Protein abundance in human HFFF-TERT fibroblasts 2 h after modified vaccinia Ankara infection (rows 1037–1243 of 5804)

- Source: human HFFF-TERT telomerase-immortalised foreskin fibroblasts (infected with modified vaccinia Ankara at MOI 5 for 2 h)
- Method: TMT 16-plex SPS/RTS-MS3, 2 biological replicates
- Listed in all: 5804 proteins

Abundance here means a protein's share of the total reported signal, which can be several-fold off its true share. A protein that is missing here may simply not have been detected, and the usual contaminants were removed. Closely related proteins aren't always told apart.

PRPF19 (Pre-mRNA-processing factor 19): 0.025%; PSMA2 (Proteasome subunit alpha type-2): 0.025%; HNRNPF (Heterogeneous nuclear ribonucleoprotein F): 0.025%; DNM1L (Dynamin-1-like protein): 0.025%; PSMD14 (26S proteasome non-ATPase regulatory subunit 14): 0.025%; LMAN2 (Vesicular integral-membrane protein VIP36): 0.025%; NOP2 (28S rRNA (cytosine(4447)-C(5))-methyltransferase): 0.025%; VPS26A (Vacuolar protein sorting-associated protein 26A): 0.025%; WDR36 (WD repeat-containing protein 36): 0.025%; RPS26 (Small ribosomal subunit protein eS26): 0.025%; ATP1B3 (Sodium/potassium-transporting ATPase subunit beta-3): 0.025%; PNN (Pinin): 0.025%; POLR2B (DNA-directed RNA polymerase II subunit RPB2): 0.025%; PGRMC2 (Membrane-associated progesterone receptor component 2): 0.025%; TRAP1 (Heat shock protein 75 kDa, mitochondrial): 0.025%; UMPS (Uridine 5'-monophosphate synthase): 0.024%; CUL2 (Cullin-2): 0.024%; MOXD1 (DBH-like monooxygenase protein 1): 0.024%; RPL10 (Large ribosomal subunit protein uL16): 0.024%; APEX1 (DNA repair nuclease/redox regulator APEX1): 0.024%; BCCIP (BRCA2 and CDKN1A-interacting protein): 0.024%; METAP1 (Methionine aminopeptidase 1): 0.024%; UTP14A (U3 small nucleolar RNA-associated protein 14 homolog A): 0.024%; PPME1 (Protein phosphatase methylesterase 1): 0.024%; EHD3 (EH domain-containing protein 3): 0.024%; SH3KBP1 (SH3 domain-containing kinase-binding protein 1): 0.024%; RNPEP (Aminopeptidase B): 0.024%; PPM1G (Protein phosphatase 1G): 0.024%.
PMM2 (Phosphomannomutase 2): 0.024%; RAB3GAP2 (Rab3 GTPase-activating protein non-catalytic subunit): 0.024%; MAP2K2 (Dual specificity mitogen-activated protein kinase kinase 2): 0.024%; CUL4A (Cullin-4A): 0.024%; DRG1 (Developmentally-regulated GTP-binding protein 1): 0.024%; GNAQ (Guanine nucleotide-binding protein G(q) subunit alpha): 0.024%; FADS2 (Acyl-CoA 6-desaturase): 0.024%; DDAH1 (N(G),N(G)-dimethylarginine dimethylaminohydrolase 1): 0.024%; UBA3 (NEDD8-activating enzyme E1 catalytic subunit): 0.024%; USP10 (Ubiquitin carboxyl-terminal hydrolase 10): 0.024%; EIF3J (Eukaryotic translation initiation factor 3 subunit J): 0.024%; DIS3 (Exosome complex exonuclease RRP44): 0.024%; FMC1 (Protein FMC1 homolog): 0.024%; HECTD1 (E3 ubiquitin-protein ligase HECTD1): 0.024%; PSMD6 (26S proteasome non-ATPase regulatory subunit 6): 0.024%; RIPK1 (Receptor-interacting serine/threonine-protein kinase 1): 0.024%; SCRN1 (Secernin-1): 0.024%; KPNA3 (Importin subunit alpha-4): 0.024%; PHLDB1 (Pleckstrin homology-like domain family B member 1): 0.024%; SMARCC2 (SWI/SNF complex subunit SMARCC2): 0.024%; ATP6V1B2 (V-type proton ATPase subunit B, brain isoform): 0.024%; IST1 (IST1 homolog): 0.024%; MOV10 (Helicase MOV-10): 0.024%; COX5B (Cytochrome c oxidase subunit 5B, mitochondrial): 0.024%; RHEB (GTP-binding protein Rheb): 0.024%; TARDBP (TAR DNA-binding protein 43): 0.024%; GYG1 (Glycogenin-1): 0.024%; PRPF3 (U4/U6 small nuclear ribonucleoprotein Prp3): 0.024%.
AK2 (Adenylate kinase 2, mitochondrial): 0.024%; RPAP3 (RNA polymerase II-associated protein 3): 0.024%; ADD3 (Gamma-adducin): 0.024%; SNX12 (Sorting nexin-12): 0.024%; S100A4 (Protein S100-A4): 0.024%; FAM50A (Protein FAM50A): 0.024%; KNTC1 (Kinetochore-associated protein 1): 0.024%; COLGALT1 (Procollagen galactosyltransferase 1): 0.024%; BANF1 (Barrier-to-autointegration factor): 0.024%; FKBP3 (Peptidyl-prolyl cis-trans isomerase FKBP3): 0.024%; SUGT1 (Protein SGT1 homolog): 0.024%; COMMD4 (COMM domain-containing protein 4): 0.024%; DDX19B (ATP-dependent RNA helicase DDX19B): 0.024%; STXBP3 (Syntaxin-binding protein 3): 0.024%; TBCB (Tubulin-folding cofactor B): 0.024%; GSTM3 (Glutathione S-transferase Mu 3): 0.024%; CTSB (Cathepsin B): 0.023%; CBR3 (Carbonyl reductase [NADPH] 3): 0.023%; ARL2 (ADP-ribosylation factor-like protein 2): 0.023%; NANS (N-acetylneuraminate-9-phosphate synthase): 0.023%; MMP14 (Matrix metalloproteinase-14): 0.023%; MRTO4 (mRNA turnover protein 4 homolog): 0.023%; MVA144 (EEV glycoprotein) from Vaccinia virus: 0.023%; LAMC1 (Laminin subunit gamma-1): 0.023%; PLXNB2 (Plexin-B2): 0.023%; TMX1 (Thioredoxin-related transmembrane protein 1): 0.023%; PFKM (ATP-dependent 6-phosphofructokinase, muscle type): 0.023%; HLA-A (HLA class I histocompatibility antigen, A alpha chain): 0.023%.
RACGAP1 (Rac GTPase-activating protein 1): 0.023%; COPE (Coatomer subunit epsilon): 0.023%; IDI1 (Isopentenyl-diphosphate Delta-isomerase 1): 0.023%; RPL10L (Ribosomal protein uL16-like): 0.023%; ACOT7 (Cytosolic acyl coenzyme A thioester hydrolase): 0.023%; HNRNPAB (Heterogeneous nuclear ribonucleoprotein A/B): 0.023%; UHRF1 (E3 ubiquitin-protein ligase UHRF1): 0.023%; OPG080 (Ribonucleoside-diphosphate reductase large subunit) from Vaccinia virus: 0.023%; CCAR1 (Cell division cycle and apoptosis regulator protein 1): 0.023%; ACBD3 (Golgi resident protein GCP60): 0.023%; GPX8 (Probable glutathione peroxidase 8): 0.023%; ENO2 (Gamma-enolase): 0.023%; SNRPD2 (Small nuclear ribonucleoprotein Sm D2): 0.023%; CD9 (CD9 antigen): 0.023%; TRIM25 (E3 ubiquitin/ISG15 ligase TRIM25): 0.023%; ARPC5 (Actin-related protein 2/3 complex subunit 5): 0.023%; ITGA3 (Integrin alpha-3): 0.023%; RBM14 (RNA-binding protein 14): 0.023%; UQCRC1 (Cytochrome b-c1 complex subunit 1, mitochondrial): 0.023%; BLVRA (Biliverdin reductase A): 0.023%; RPL19 (Large ribosomal subunit protein eL19): 0.023%; MSH2 (DNA mismatch repair protein Msh2): 0.023%; NPC1 (NPC intracellular cholesterol transporter 1): 0.023%; PPP5C (Serine/threonine-protein phosphatase 5): 0.023%; FUBP3 (Far upstream element-binding protein 3): 0.023%; FRYL (Protein furry homolog-like): 0.023%; SAFB (Scaffold attachment factor B1): 0.023%; TCERG1 (Transcription elongation regulator 1): 0.023%.
OPG102 (Cap-specific mRNA (nucleoside-2'-O-)-methyltransferase) from Vaccinia virus: 0.023%; NMT1 (Glycylpeptide N-tetradecanoyltransferase 1): 0.023%; CUL3 (Cullin-3): 0.023%; ZC3H15 (Zinc finger CCCH domain-containing protein 15): 0.023%; GET3 (ATPase GET3): 0.023%; SFRP1 (Secreted frizzled-related protein 1): 0.023%; ME1 (NADP-dependent malic enzyme): 0.023%; PTPN1 (Tyrosine-protein phosphatase non-receptor type 1): 0.023%; ATG7 (Ubiquitin-like modifier-activating enzyme ATG7): 0.023%; MYO9B (Unconventional myosin-IXb): 0.023%; RPL22 (Large ribosomal subunit protein eL22): 0.023%; NUP155 (Nuclear pore complex protein Nup155): 0.022%; RRP12 (RRP12-like protein): 0.022%; PGM2 (Phosphopentomutase): 0.022%; TBL2 (Transducin beta-like protein 2): 0.022%; ITPR3 (Inositol 1,4,5-trisphosphate-gated calcium channel ITPR3): 0.022%; PDS5B (Sister chromatid cohesion protein PDS5 homolog B): 0.022%; IDH3B (Isocitrate dehydrogenase [NAD] subunit beta, mitochondrial): 0.022%; THOC2 (THO complex subunit 2): 0.022%; SNRPA (U1 small nuclear ribonucleoprotein A): 0.022%; ARHGEF2 (Rho guanine nucleotide exchange factor 2): 0.022%; VDAC3 (Non-selective voltage-gated ion channel VDAC3): 0.022%; PSMB2 (Proteasome subunit beta type-2): 0.022%; XRN2 (5'-3' exoribonuclease 2): 0.022%; PRRC1 (Protein PRRC1): 0.022%; IPO4 (Importin-4): 0.022%; AIMP2 (Aminoacyl tRNA synthase complex-interacting multifunctional protein 2): 0.022%; RABGAP1 (Rab GTPase-activating protein 1): 0.022%.
RPL29 (Large ribosomal subunit protein eL29): 0.022%; BAG3 (BAG family molecular chaperone regulator 3): 0.022%; EXOC5 (Exocyst complex component 5): 0.022%; G3BP2 (Ras GTPase-activating protein-binding protein 2): 0.022%; OPG066 (DNA-directed RNA polymerase 30 kDa polypeptide) from Vaccinia virus: 0.022%; HSDL2 (Hydroxysteroid dehydrogenase-like protein 2): 0.022%; RBM39 (RNA-binding protein 39): 0.022%; RPLP1 (Large ribosomal subunit protein P1): 0.022%; PFDN5 (Prefoldin subunit 5): 0.022%; FDPS (Farnesyl pyrophosphate synthase): 0.022%; GNL3 (Guanine nucleotide-binding protein-like 3): 0.022%; REXO2 (Oligoribonuclease, mitochondrial): 0.022%; AIP (AH receptor-interacting protein): 0.022%; SNRNP70 (U1 small nuclear ribonucleoprotein 70 kDa): 0.022%; UFD1 (Ubiquitin recognition factor in ER-associated degradation protein 1): 0.022%; HSD17B12 (Very-long-chain 3-oxoacyl-CoA reductase): 0.022%; EMC1 (ER membrane protein complex subunit 1): 0.022%; RAP94 (RNA polymerase-associated transcription-specificity factor RAP94) from Vaccinia virus: 0.022%; AIFM1 (Apoptosis-inducing factor 1, mitochondrial): 0.022%; SDHB (Succinate dehydrogenase [ubiquinone] iron-sulfur subunit, mitochondrial): 0.022%; TMK (Thymidylate kinase) from Vaccinia virus: 0.022%; USP39 (Ubiquitin carboxyl-terminal hydrolase 39): 0.022%; FAU (Ubiquitin-like FUBI-ribosomal protein eS30 fusion protein): 0.022%; NUDT21 (Cleavage and polyadenylation specificity factor subunit 5): 0.022%; NFKB1 (Nuclear factor NF-kappa-B p105 subunit): 0.022%; MBNL1 (Muscleblind-like protein 1): 0.022%; ARHGEF1 (Rho guanine nucleotide exchange factor 1): 0.022%; PTBP3 (Polypyrimidine tract-binding protein 3): 0.022%.
SH3BGRL3 (SH3 domain-binding glutamic acid-rich-like protein 3): 0.022%; PTK7 (Inactive tyrosine-protein kinase 7): 0.022%; CTNND1 (Catenin delta-1): 0.022%; SUN2 (SUN domain-containing protein 2): 0.021%; EXOSC10 (Exosome complex component 10): 0.021%; C1QBP (Complement component 1 Q subcomponent-binding protein, mitochondrial): 0.021%; FEN1 (Flap endonuclease 1): 0.021%; ERLIN2 (Erlin-2): 0.021%; ATXN2L (Ataxin-2-like protein): 0.021%; TAX1BP1 (Tax1-binding protein 1): 0.021%; SRRT (Serrate RNA effector molecule homolog): 0.021%; WASHC4 (WASH complex subunit 4): 0.021%; PLPBP (Pyridoxal phosphate homeostasis protein): 0.021%; FTO (Alpha-ketoglutarate-dependent dioxygenase FTO): 0.021%; SYNE1 (Nesprin-1): 0.021%; LACTB2 (Endoribonuclease LACTB2): 0.021%; EDC4 (Enhancer of mRNA-decapping protein 4): 0.021%; CAPZA2 (F-actin-capping protein subunit alpha-2): 0.021%; OPG090 (DNA-directed RNA polymerase 7 kDa subunit) from Vaccinia virus: 0.021%; RASA1 (Ras GTPase-activating protein 1): 0.021%; DNAJC9 (DnaJ homolog subfamily C member 9): 0.021%; LMAN1 (Protein ERGIC-53): 0.021%; EXOC4 (Exocyst complex component 4): 0.021%; ARFGAP3 (ADP-ribosylation factor GTPase-activating protein 3): 0.021%; SF1 (Splicing factor 1): 0.021%; STAT2 (Signal transducer and activator of transcription 2): 0.021%; RPS20 (Small ribosomal subunit protein uS10): 0.021%; DNAJC10 (DnaJ homolog subfamily C member 10): 0.021%.
YBX3 (Y-box-binding protein 3): 0.021%; NSFL1C (NSFL1 cofactor p47): 0.021%; FTSJ3 (pre-rRNA 2'-O-ribose RNA methyltransferase FTSJ3): 0.021%; TJP1 (Tight junction protein 1): 0.021%; ACAM3000_MVA_033 (Pox_I6 domain-containing protein) from Vaccinia virus: 0.021%; MAGOHB (Protein mago nashi homolog 2): 0.021%; NUP98 (Nuclear pore complex protein Nup98-Nup96): 0.021%; UBE2M (NEDD8-conjugating enzyme Ubc12): 0.021%; FAM120A (Constitutive coactivator of PPAR-gamma-like protein 1): 0.021%; PCK2 (Phosphoenolpyruvate carboxykinase [GTP], mitochondrial): 0.021%; TBCA (Tubulin-specific chaperone A): 0.021%.